Title: Homo sapiens Immunoglobulin superfamily containing leucine-rich repeat protein (ISLR)

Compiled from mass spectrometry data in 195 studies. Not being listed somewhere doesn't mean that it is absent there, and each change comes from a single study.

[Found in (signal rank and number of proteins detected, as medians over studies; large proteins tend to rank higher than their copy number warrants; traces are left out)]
* thyroid	#210 of 1900 (3 studies, 110 to 610)
* thyroid gland	#310 of 4000 (3 studies, 280 to 1100)
* amniotic fluid	#220 of 1700 (2 studies, 220 to 230)
* left ventricle myocardium	#380 of 2800 (1 study)
* NP/inner annulus fibrosus	#230 of 990 (1 study)
* aortic valve	#470 of 3800 (1 study)
* inner annulus fibrosus	#250 of 970 (1 study)
* carotid artery	#380 of 2200 (1 study)
* nucleus pulposus	#250 of 830 (1 study)
* cerebrospinal fluid	#240 of 760 (26 studies, middle half 200 to 280)
* urine	#390 of 1500 (9 studies, middle half 270 to 450)
* lymph node	#450 of 2000 (1 study)
* aqueous humor	#340 of 780 (5 studies, 250 to 630)
* gastric tumor stroma	#510 of 1500 (1 study)
* blood plasma	#360 of 750 (8 studies, middle half 350 to 410)
* outer annulus fibrosus	#540 of 1500 (1 study)
* synovial fluid	#310 of 490 (1 study)
* dermal fibroblasts	#1200 of 5700 (6 studies, 470 to 3100)
* pancreatic tumor	#1200 of 5100 (4 studies, 910 to 1300)
* trigeminal ganglion	#830 of 2300 (1 study)
* vitreous humor	#440 of 640 (1 study)
* pancreatic tumor stroma	#770 of 1900 (1 study)
* carotid atherosclerotic plaque	#980 of 3000 (2 studies, 950 to 1000)
* Tig120 fibroblasts	#1100 of 3500 (1 study)
* pancreatic stroma	#830 of 2000 (1 study)
* breast	#1300 of 4600 (2 studies, 1200 to 1400)
* meningioma	#620 of 1100 (1 study)
* follicular fluid	#600 of 980 (1 study)
* meninges	#1200 of 3100 (1 study)
* sonicate fluid	#930 of 1900 (2 studies, 620 to 1200)
* lentoid bodies	#2200 of 8700 (1 study)
* breast tumor	#1400 of 3900 (4 studies, 660 to 3400)
* thoracic aorta	#1900 of 6800 (1 study)
* skull	#1400 of 3300 (1 study)
* liver metastasis	#2000 of 7000 (1 study)
* gastric tumor tissue immune cells	#1000 of 1600 (1 study)
* cultured adipocytes	#1900 of 6000 (1 study)
* ovary	#1200 of 2300 (1 study)
* kidney organoids	#1600 of 3800 (2 studies, 1300 to 1900)
* anus	#1300 of 2600 (1 study)
* skin fibroblasts	#1900 of 4500 (6 studies, 1200 to 4300)
* temporal artery	#1900 of 4200 (1 study)
* mitral valve	#1600 of 3000 (1 study)
* endometrium	#1800 of 4000 (1 study)
* frontal lobe	#1600 of 3000 (1 study)
* stem cell-derived cardiomyocyte aggregates	#1900 of 4000 (1 study)
* interventricular septum	#2300 of 5400 (1 study)
* lung tumor	#2600 of 6600 (3 studies, 2500 to 4500)
* brown adipocytes	#1800 of 3100 (1 study)
* choroid plexus organoids	#2600 of 6300 (1 study)
* muscle-tendon tissue	#1800 of 3000 (1 study)
* subcutaneous adipose tissue	#2300 of 4800 (2 studies)
* head and neck squamous cell carcinoma tumor	#3200 of 9200 (1 study)
* femoral artery	#2100 of 3600 (1 study)
* skin	#2100 of 3600 (6 studies, 1000 to 2900)
* skull bone marrow	#2400 of 4300 (1 study)
* bile duct	#2500 of 4600 (1 study)
* bone marrow mesenchymal stem cells	#2300 of 4000 (1 study)
* left atrium	#2700 of 5300 (1 study)
* prostate	#2500 of 4700 (2 studies, 1500 to 3600)
* neuroblastoma cells	#2400 of 3800 (1 study)
* nasal mucosa	#2500 of 4000 (1 study)
* medulloblastoma	#3500 of 7700 (2 studies, 3200 to 3800)
* synovial membrane	#3300 of 7000 (1 study)
* ovarian tumor	#3400 of 7300 (3 studies, 2800 to 4100)
* pancreas	#2900 of 5500 (2 studies, 2000 to 3900)
* craniopharyngioma	#2400 of 3600 (1 study)
* occipital artery	#2700 of 4200 (1 study)
* urinary bladder	#2800 of 4600 (1 study)
* medulloblastoma tumor	#3900 of 8300 (1 study)
* right atrium	#3100 of 5300 (1 study)
* colon	#3400 of 5800 (2 studies, 2700 to 4100)
* ovarian carcinoma	#3000 of 4400 (1 study)
* lung	#4400 of 8800 (3 studies, 3900 to 4900)
* exocrine pancreas parenchyma	#3600 of 5900 (1 study)
* melanoma	#3300 of 4800 (1 study)
* articular chondrocytes	#4100 of 7200 (1 study)
* midbrain organoids	#3900 of 6300 (1 study)
* left ventricle	#3900 of 6200 (3 studies, 3000 to 3900)
* hepatic stellate cells	#3900 of 6400 (1 study)
* synovial fibroblasts	#4000 of 6000 (1 study)
* colorectal tumor	#5400 of 10000 (1 study)
* white matter	#4800 of 6900 (1 study)
* valve interstitial cells	#5300 of 7600 (1 study)

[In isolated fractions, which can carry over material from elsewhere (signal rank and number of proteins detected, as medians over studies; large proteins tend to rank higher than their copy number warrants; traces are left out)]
* adipose-derived stem cells, culture medium	#43 of 700 (1 study)
* dermal fibroblasts, culture medium	#72 of 1500 (2 studies, 55 to 88)
* urine, extracellular vesicles	#110 of 2200 (4 studies, 30 to 410)
* adipose-derived mesenchymal stem cells, culture medium	#38 of 270 (1 study)
* adipose-derived mesenchymal stromal cells, culture medium	#70 of 860 (3 studies, 53 to 70)
* amniotic fluid, extracellular vesicles	#180 of 3400 (3 studies, 180 to 340)
* bone marrow mesenchymal stromal cells, culture medium	#110 of 1100 (2 studies, 64 to 160)
* SH-SY5Y cells, plasma membrane	#250 of 4600 (1 study)
* amniotic fluid, depleted of abundant proteins (Homo sapiens with Human cytomegalovirus)	#120 of 960 (1 study)
* ASC52telo cells, extracellular vesicles	#270 of 3700 (1 study)
* pancreatic stellate cells, culture medium	#150 of 1100 (1 study)
* adipocytes, culture medium	#180 of 1600 (1 study)
* NLF cells, plasma membrane	#400 of 4300 (1 study)
* cerebrospinal fluid, bead-enriched fraction	#200 of 880 (1 study)
* blood plasma, depleted of abundant proteins	#390 of 2200 (3 studies, 220 to 530)
* cerebrospinal fluid, extracellular vesicles	#310 of 1300 (1 study)
* myotubes, culture medium	#450 of 2500 (1 study)
* neuroblastoma xenograft, plasma membrane	#680 of 4400 (1 study)
* pancreatic stellate cells, cell surface	#460 of 1800 (1 study)
* engineered vascular tissue, soluble extract	#2200 of 8100 (1 study)

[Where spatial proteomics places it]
* cytosol (UniProt gives secreted)	SGBS adipocytes
* plasma membrane	SGBS preadipocytes

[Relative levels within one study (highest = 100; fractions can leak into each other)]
* dermal fibroblasts culture medium 100, adipose-derived mesenchymal stromal cells culture medium 99, dermal fibroblasts extracellular vesicles 7, adipose-derived mesenchymal stromal cells extracellular vesicles 3
* gastric tumor stroma 100, gastric tumor tissue immune cells 42

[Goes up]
* 4 months after COVID-19 vs acute phase [serum from human adults depleted of abundant proteins]: 2.3-fold (n=16)
* 1% blood spike-in vs no blood [cerebrospinal fluid from human donors]: 4.5-fold (n=4)
* doxycycline-induced EWSR1-FLI1 knockdown vs untreated [human CHLA-10 Ewing sarcoma cells with doxycycline-inducible EWSR1-FLI1 shRNA]: 3-fold (n=3)
* doxycycline-induced EWSR1-FLI1 knockdown vs untreated [human EW-22 Ewing sarcoma cells with doxycycline-inducible EWSR1-FLI1 shRNA]: 3.2-fold (n=3)
* doxycycline-induced EWSR1-FLI1 knockdown vs untreated [human EW-24 Ewing sarcoma cells with doxycycline-inducible EWSR1-FLI1 shRNA]: 1.6-fold (n=3)
* day 34 vs day 22 of differentiation [kidney organoids differentiated from human induced pluripotent stem cells]: 4.6-fold (n=3)
* TGFb1 (20 ng/ml, 5 h) vs untreated, both with control siRNA [conditioned medium of immortalized Duchenne muscular dystrophy human myotubes]: 4-fold (n=3)
* TGFb1 (20 ng/ml, 5 h) vs untreated, both with SETDB1 knockdown [conditioned medium of immortalized Duchenne muscular dystrophy human myotubes]: 3-fold (n=3)
* ALKAL2 with lorlatinib vs ALKAL2 alone, 24 h [human NB1 neuroblastoma cells]: 2.1-fold (n=2)
* pancreatic ductal adenocarcinoma vs normal [formalin-fixed paraffin-embedded pancreas tissue from people]: quantified only in ductal adenocarcinoma (n=9)
* heterozygous USP7 knockout vs wild type, differentiated [human SH-SY5Y neuroblastoma cells]: 3.3-fold (n=3)
* differentiated vs undifferentiated, wild type [human SH-SY5Y neuroblastoma cells]: quantified only in Diff WT (n=3)

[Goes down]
* adrenocortical tumour vs normal adrenal tissue [adrenal gland tissue from children]: 3.4-fold (n=32)
* about 31-33 weeks vs about 20 weeks of gestation [albumin-depleted amniotic fluid from pregnant women]: 1.3-fold (n=7)
* term vs second trimester gestation [extracellular vesicles isolated from human amniotic fluid]: 9.3-fold (n=6)
* biliary atresia vs healthy controls [blood plasma of infants]: 1.7-fold (n=9)
* gastric carcinoma after surgery vs healthy controls [low molecular weight protein fraction of human serum]: 1.7-fold (n=13)
* COVID-19 patients vs healthy controls [high-abundance-protein-depleted serum from adult humans]: 1.3-fold (n=7)
* ARDS vs healthy controls [serum from human adults]: 1.6-fold (n=5)
* wild-type anastellin (30 µM, 24 h) vs untreated [conditioned basal media from primary human coronary artery smooth muscle cells]: 1.8-fold (n=3)
* rosiglitazone vs solvent control [adipocytes differentiated in culture from stromal vascular fraction cells of human subcutaneous adipose tissue]: 2.5-fold (n=7)
* iPSC 201B7 vs parental dermal fibroblasts [human induced pluripotent stem cells 201B7 vs human dermal fibroblasts HDF1388 in culture]: quantified only in Fibroblasts (n=3)
* hypoxia (1% O2, 48 h) vs normoxia at day 20 [iPSC-derived kidney organoids at day 20 of differentiation]: 1.5-fold (n=4)
* ALKAL2 (24 h) vs untreated [human NB1 neuroblastoma cells]: 1.9-fold (n=2)
* crenolanib vs PDGFB [conditioned medium of human pancreatic stellate cells]: 2.9-fold (n=3)
* 10 µM TBBPA vs DMSO (8 days) [in vitro differentiated human SGBS adipocytes]: 3.6-fold (n=4)
* 10 µM TBBPS vs DMSO (8 days) [in vitro differentiated human SGBS adipocytes]: 3.7-fold (n=4)
* 10 µM TCBPA vs DMSO (8 days) [in vitro differentiated human SGBS adipocytes]: 2.3-fold (n=4)
* 10 µM TCBPS vs DMSO (8 days) [in vitro differentiated human SGBS adipocytes]: 3.3-fold (n=4)
* 2 days after wounding vs 1 day after wounding [full-thickness skin biopsies from leg wounds of healthy older adults]: 1.4-fold (n=14)
* 7 days after wounding vs 1 day after wounding [full-thickness skin biopsies from leg wounds of healthy older adults]: 1.5-fold (n=14)
* CKD stage 5 vs healthy controls [urine of adult people]: 3.1-fold (n=6)

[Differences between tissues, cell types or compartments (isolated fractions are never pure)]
* CAF secretome vs colorectal cancer cell secretome [Homo sapiens culture medium]: 6-fold higher (n=9)
* cultured fibroblasts vs cultured keratinocytes [Homo sapiens]: quantified only in fibroblasts (n=5)
* stroma vs tumor epithelium [Homo sapiens]: 7.9-fold higher (n=15)